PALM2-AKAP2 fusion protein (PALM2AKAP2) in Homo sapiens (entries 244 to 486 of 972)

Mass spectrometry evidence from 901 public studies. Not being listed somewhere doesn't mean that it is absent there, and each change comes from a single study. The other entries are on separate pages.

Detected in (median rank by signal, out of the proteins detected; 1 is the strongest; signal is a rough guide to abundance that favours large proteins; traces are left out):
Caco-2 cells (Homo sapiens with Severe acute respiratory syndrome coronavirus 2) | #1500 of 5100 (4 studies, 1300 to 1800)
SQ20B cells | #1200 of 3200 (1 study)
kidney cortex | #1500 of 4600 (2 studies, 1300 to 1600)
tumor | #1700 of 6200 (1 study)
143B cells | #1500 of 4500 (1 study)
A1847 cells | #1400 of 4400 (1 study)
U2OS cells | #1600 of 5400 (17 studies, middle half 1100 to 1900)
NCI-H1568 cells | #1800 of 7200 (1 study)
MAST109 cells | #2000 of 8700 (1 study)
MO3.13 cells | #1100 of 2400 (2 studies, 140 to 2000)
TT cells | #2000 of 8100 (1 study)
OCI-AML5 cells | #1700 of 5900 (1 study)
metastatic pancreatic ductal adenocarcinoma tumor | #1800 of 7000 (1 study)
placenta barrier model | #1900 of 7000 (1 study)
BEAS-2B cells | #1600 of 5100 (2 studies)
hepatocytes | #1500 of 4500 (5 studies, 1100 to 2200)
HPAF-II cells | #1300 of 3400 (2 studies)
451Lu cells | #1400 of 4000 (1 study)
iPSC-derived astrocytes (Homo sapiens with JC polyomavirus) | #2000 of 7600 (1 study)
brown adipocytes | #1200 of 3100 (1 study)
left atrial appendage | #1100 of 2200 (1 study)
melanoma tumor | #1200 of 2700 (1 study)
dentate gyrus | #1600 of 4900 (1 study)
breast cell lines | #1100 of 2300 (1 study)
kidney | #1400 of 3600 (6 studies, 440 to 2100)
ALL-SIL cells | #1300 of 3300 (1 study)
HLE-B3 cells | #1600 of 4600 (1 study)
AsPC-1 cells | #1700 of 5300 (2 studies, 1300 to 2100)
melanoma | #2000 of 7300 (3 studies, 1100 to 2200)
ACHN cells | #1300 of 3400 (1 study)
PC-3 cells | #1900 of 6600 (6 studies, 1200 to 2400)
BT-20 cells | #2100 of 8100 (1 study)
TEX cells | #1900 of 6800 (1 study)
Caki-1 cells | #1300 of 3400 (1 study)
A549 cells (Homo sapiens with Severe acute respiratory syndrome coronavirus 2) | #1800 of 6000 (2 studies, 1400 to 2100)
K029A cells | #1900 of 6600 (1 study)
pheochromocytoma cells | #1400 of 3600 (1 study)
pluripotent stem cells | #1800 of 5600 (1 study)
RPE1 cells | #1300 of 3000 (5 studies, 500 to 2000)
adipose tissue mast cells | #1300 of 3000 (1 study)
keratinocytes | #1500 of 4000 (5 studies, 910 to 2300)
neural stem cells | #2200 of 8400 (2 studies, 1300 to 3100)
trophectoderm-like cells | #2200 of 8600 (1 study)
HMy2.C1R cells | #2100 of 7700 (1 study)
MFM223 and MDA-MB-231 cells | #2000 of 6900 (1 study)
SW1990 cells | #2000 of 7000 (1 study)
Ramos cells | #1800 of 5500 (4 studies, 1100 to 2600)
Jurkat cells | #1900 of 6300 (16 studies, middle half 1500 to 2900)
iPSC-derived astrocytes | #2000 of 6800 (3 studies, 1000 to 3800)
bladder cancer cell lines | #1700 of 4900 (1 study)
SNU-423 cells | #2000 of 6600 (1 study)
colon submucosa/wall | #1300 of 3000 (1 study)
skin | #1600 of 4200 (6 studies, 700 to 3100)
frontal cortex | #1800 of 5500 (2 studies, 1800 to 1900)
soleus muscle | #1700 of 4700 (2 studies, 1200 to 2200)
NCI-H1650 cells | #1400 of 3300 (1 study)
skin mast cells | #1300 of 2900 (1 study)
SCC-25 cells | #1400 of 3300 (1 study)
BT40 cells | #1700 of 4600 (1 study)
stem cell-derived cerebral organoids | #1900 of 5600 (1 study)
lung tumor | #1600 of 4100 (4 studies, 1100 to 2000)
MCF10A cells | #2000 of 6300 (7 studies, 1200 to 3500)
T2 cells | #1700 of 4700 (1 study)
SK-N-SH cells (Homo sapiens with Japanese encephalitis virus) | #1400 of 3200 (1 study)
fibroblastic foci | #1300 of 2700 (1 study)
SK-N-SH cells (Homo sapiens with West Nile virus) | #1400 of 3200 (1 study)
H1792 cells | #1400 of 2900 (1 study)
NCI-H838 cells | #1400 of 3100 (1 study)
intestine | #1200 of 2200 (1 study)
lymphoblastoid cells | #1300 of 2700 (1 study)
lung alveoli | #1100 of 1700 (1 study)
heart left ventricle | #1400 of 2800 (4 studies, 870 to 1600)
LOUCY cells | #1600 of 3600 (1 study)
carotid artery | #1200 of 2200 (1 study)
OCI-AML2 cells | #2000 of 6100 (1 study)
gastric cancer cell lines | #2300 of 7500 (1 study)
RH36 cells | #1700 of 4300 (1 study)
tonsil | #1800 of 5000 (1 study)
SaOS-2 cells | #1900 of 5400 (2 studies, 1500 to 2300)
HK-2 cells | #1800 of 4600 (2 studies, 1500 to 2100)
DAOY cells | #2000 of 5900 (2 studies, 1400 to 2700)
pancreatic cancer cells | #2100 of 6300 (1 study)
hepatic progenitor cells | #1500 of 3400 (1 study)
RD cells | #2300 of 7700 (2 studies, 2100 to 2500)
skeletal muscle fibers | #1400 of 2800 (2 studies, 1200 to 1600)
MDA-MB-468 cells | #2100 of 6200 (4 studies, 2000 to 2300)
MM6 cells | #2100 of 5900 (1 study)
dermal microvascular endothelial cells | #2200 of 6700 (2 studies, 400 to 4000)
induced neurons | #2200 of 6700 (4 studies, 1400 to 4700)
WM239A cells | #2300 of 7200 (1 study)
HSB-2 cells | #1600 of 3300 (1 study)
epithelial cells | #1400 of 2900 (1 study)
naive B cells | #1200 of 1800 (1 study)
ML-2 cells | #2100 of 5800 (1 study)
Mono-Mac-6 cells | #2100 of 6000 (1 study)
iPSC-derived neurons | #2200 of 6600 (5 studies, 710 to 5200)
Merkel cell carcinoma xenograft tumor (Homo sapiens with Mus musculus) | #2800 of 11000 (1 study)
glioblastoma cells | #2500 of 8700 (2 studies, 1700 to 3300)
U251 cells | #2000 of 5400 (3 studies, 1700 to 2800)
breast | #2100 of 5900 (3 studies, 840 to 2100)
cytotrophoblast progenitor cells | #1500 of 2900 (1 study)
cartilage chondrocytes | #1500 of 3100 (1 study)
SK-N-SH cells | #1600 of 3300 (1 study)
BJ fibroblasts | #1400 of 2500 (1 study)
liver metastasis | #2300 of 7000 (1 study)
placenta | #1400 of 2500 (1 study)
OPM-2 cells | #2500 of 8100 (1 study)
P12-ICHIKAWA cells | #1600 of 3300 (1 study)
white matter | #1900 of 4700 (2 studies, 1600 to 2200)
MOLM-13 cells | #2400 of 7600 (2 studies, 2400 to 2500)
NB4 cells | #2200 of 6000 (1 study)
SD-1 cells | #2100 of 5700 (1 study)
right ventricle myocardium | #1500 of 2600 (1 study)
esophagus | #2200 of 5800 (3 studies, 1900 to 2900)
cultured adipocytes | #2200 of 6000 (1 study)
PL-21 cells | #2200 of 5700 (1 study)
Caco-2 cells | #2100 of 5200 (5 studies, 1300 to 2600)
UPMD2 cells | #1600 of 3200 (1 study)
Hs 766T cells | #1500 of 2700 (1 study)
A549-ACE2 cells | #2300 of 6300 (1 study)
aortic valve | #1800 of 3800 (1 study)
prefrontal cortex | #2700 of 8500 (1 study)
Panc 10.05 cells | #2100 of 5500 (1 study)
HUVEC-CS cells | #2200 of 5900 (1 study)
olfactory neuroepithelial cells | #1600 of 2900 (1 study)
metastatic tumor | #1300 of 2100 (1 study)
HBEC3-KT cells | #2000 of 4600 (1 study)
HSC-6 cells | #1700 of 3200 (1 study)
Caki-2 cells | #1700 of 3300 (1 study)
MD55A3 cells | #2600 of 7700 (1 study)
A431/CCKBR cells | #1800 of 3500 (1 study)
cortical organoids | #2200 of 5400 (2 studies, 2000 to 2400)
CuFi-5 cells | #1800 of 3700 (1 study)
myocardium | #1600 of 2800 (1 study)
cancer cell lines | #2500 of 6600 (1 study)
PNT1A cells | #2200 of 5300 (1 study)
RKO cells | #2300 of 5900 (7 studies, 1200 to 3600)
liver | #2100 of 4900 (15 studies, middle half 1600 to 2600)
SCC61 cells | #1800 of 3300 (1 study)
granulosa cells | #2200 of 5200 (2 studies, 1400 to 3000)
right atrial appendage | #1900 of 3900 (1 study)
pancreatic stroma | #2200 of 5300 (1 study)
JSQ-3 cells | #1800 of 3300 (1 study)
KURAMOCHI cells | #2200 of 5100 (1 study)
22Rv1 cells | #2200 of 5100 (2 studies, 1200 to 3200)
CD4+ T cells | #2700 of 7700 (2 studies, 2300 to 3100)
JeKo-1 cells | #2300 of 5500 (1 study)
THP-1 cells | #2400 of 6100 (4 studies, 1300 to 3100)
IMR-90 cells | #2700 of 7500 (1 study)
H441 cells | #2700 of 7600 (3 studies, 1600 to 3600)
induced regulatory T cells | #1800 of 3500 (1 study)
nasal mucosa | #2000 of 4000 (1 study)
prostate cancer cells | #2100 of 4500 (2 studies, 800 to 3400)
GSC456 glioblastoma stem cells | #2600 of 7000 (1 study)
EOL-1 cells | #2400 of 5900 (1 study)
induced pluripotent stem cells | #2700 of 7500 (16 studies, middle half 2000 to 3500)
Capan-2 cells | #2200 of 4900 (1 study)
MOLT-16 cells | #1800 of 3400 (1 study)
articular chondrocytes | #2700 of 7200 (1 study)
KARPAS-45 cells | #1900 of 3400 (1 study)
CD4+ CAR-T cells | #2300 of 5100 (1 study)
thyroid gland | #2100 of 4100 (2 studies, 1900 to 2200)
MV4-11 cells | #2600 of 6700 (5 studies, 2200 to 2900)
SNU-387 cells | #2600 of 6300 (2 studies, 1800 to 3300)
bile duct | #2200 of 4600 (1 study)
iPSC-derived cardioids | #2200 of 4600 (1 study)
A549 cells (Homo sapiens with Influenza A virus) | #3000 of 8600 (3 studies, 2700 to 3000)
MelJuSo cells | #2600 of 6700 (1 study)
lymphoma cell lines | #3100 of 9100 (1 study)
choroid plexus organoids | #2600 of 6300 (1 study)
LS180 cells | #3400 of 11000 (1 study)
SK-HEP-1 cells | #2000 of 3600 (1 study)
OCI-AML3 cells | #2500 of 6000 (1 study)
alveolar type 2 epithelial cells | #1700 of 2600 (1 study)
iPSC-derived cortical neurons | #2200 of 4600 (1 study)
proximal tubular epithelial cells | #2600 of 6400 (1 study)
Huh-7 Lunet cells | #1700 of 2700 (1 study)
pancreatic islets | #2400 of 5200 (2 studies, 1300 to 3500)
HCT116 cells | #2700 of 6700 (18 studies, middle half 2300 to 3100)
dorsolateral prefrontal cortex | #1800 of 2800 (1 study)
peripheral blood mononuclear cells | #2600 of 5900 (3 studies, 850 to 3200)
carotid atherosclerotic plaque | #1800 of 3000 (2 studies, 840 to 2800)
AML cells | #2500 of 5700 (3 studies, 1600 to 3100)
SW1710 cells | #1700 of 2500 (1 study)
Flp-In T-REx 293 cells | #3100 of 8300 (1 study)
monocyte-derived macrophages | #2400 of 5000 (6 studies, 2100 to 3300)
HPAC cells | #2700 of 6100 (1 study)
Calu-3 cells | #3000 of 7400 (2 studies, 2500 to 3500)
MEG-01 cells | #3000 of 7300 (2 studies, 2800 to 3200)
cerebral cortex | #2600 of 5500 (5 studies, 1700 to 3600)
Purkinje cells | #2000 of 3400 (1 study)
BeWo b30 cells | #2000 of 3400 (1 study)
iPS cells | #2200 of 3800 (4 studies, 2000 to 3100)
paraganglioma | #2100 of 3500 (1 study)
VCaP cells | #2800 of 6300 (2 studies, 1800 to 3800)
HEK293 cells | #3000 of 7100 (22 studies, middle half 2400 to 3800)
QBI-293 cells | #3000 of 7000 (1 study)
colon | #2500 of 4800 (3 studies, 920 to 2700)
hepatocyte spheroids | #2100 of 3400 (2 studies, 2000 to 2100)
A431 cells | #3200 of 8000 (2 studies, 3000 to 3400)
SK-OV-3 cells | #2400 of 4400 (2 studies, 2000 to 2800)
H9 embryonic stem cells | #2400 of 4600 (1 study)
mature monocyte-derived dendritic cells | #2300 of 3800 (1 study)
head and neck squamous cell carcinoma tumor | #3500 of 9200 (1 study)
olfactory bulb | #2100 of 3300 (1 study)
MCF7 cells | #3300 of 7800 (3 studies, 1400 to 3500)
H1299 cells | #3200 of 7300 (3 studies, 2500 to 4400)
293T cells (Homo sapiens with Severe acute respiratory syndrome coronavirus 2) | #3200 of 7600 (1 study)
HL-60 cells | #2800 of 5700 (3 studies, 1200 to 3600)
293T cells | #3300 of 7600 (1 study)
iPSC-derived neuronal cells | #3300 of 7600 (1 study)
A549 cells | #3200 of 7200 (17 studies, middle half 2800 to 3800)
breast tumor | #2900 of 5800 (2 studies, 2800 to 2900)
A375 cells | #3000 of 6200 (10 studies, middle half 2100 to 3200)
monocyte-derived mature dendritic cells | #2400 of 3900 (1 study)
NCI-H2030 cells | #3000 of 6500 (2 studies, 2900 to 3200)
iPSC-derived neural cells | #3500 of 8300 (1 study)
DLD-1 cells | #3700 of 9300 (2 studies, 3400 to 3900)
mature monocyte-derived dendritic cells (Homo sapiens with human herpesvirus 2) | #2400 of 3800 (1 study)
UM-UC-3 cells | #2800 of 5200 (1 study)
colon mucosa | #2600 of 4600 (2 studies, 2500 to 2800)
blastocyst | #3000 of 5800 (1 study)
testis | #3000 of 5700 (1 study)
urinary bladder | #2700 of 4600 (1 study)
H4 cells | #2800 of 5100 (1 study)
OECM-1 cells | #3200 of 6700 (1 study)
ABC-1 cells | #2300 of 3300 (1 study)
mammary epithelial and breast cancer cell lines | #2600 of 4300 (1 study)
BxPC-3 cells | #2300 of 3400 (2 studies)
thoracic aorta | #3300 of 6800 (1 study)
CD34+ hematopoietic stem/progenitor cells | #3400 of 7000 (1 study)
monocyte-derived mature dendritic cells (Homo sapiens with Human alphaherpesvirus 1) | #2500 of 3900 (1 study)
ovarian tumor | #3500 of 7300 (3 studies, 3100 to 3600)
Flp-In 293 cells | #3600 of 7700 (1 study)
T cells | #2700 of 4200 (4 studies, 2400 to 3600)
SIG-M5 cells | #3100 of 5800 (1 study)
monocyte-derived mature dendritic cells (Homo sapiens with Human alphaherpesvirus 2) | #2600 of 3900 (1 study)
Calu-3 cells (Homo sapiens with Severe acute respiratory syndrome coronavirus 2) | #3600 of 7400 (3 studies, 2300 to 4800)
SW480 cells | #3700 of 7900 (5 studies, 3200 to 5000)
CA1 region of hippocampus | #3000 of 5300 (1 study)
temporal artery | #2700 of 4200 (1 study)
iPSC-derived cardiomyocyte differentiation culture | #2700 of 4400 (1 study)
BT-474 cells | #3000 of 5200 (2 studies, 2600 to 3400)